**Homo sapiens Mitochondrial-processing peptidase subunit beta (A8K1E9)**

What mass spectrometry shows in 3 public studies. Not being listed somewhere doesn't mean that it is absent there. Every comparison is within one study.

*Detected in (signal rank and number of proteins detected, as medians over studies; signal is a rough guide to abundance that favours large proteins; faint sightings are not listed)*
- liver microtissues — #770 of 1300 (1 study)
- coronary artery smooth muscle cells — #1600 of 3400 (1 study)
- blood platelets — #2300 of 4100 (1 study)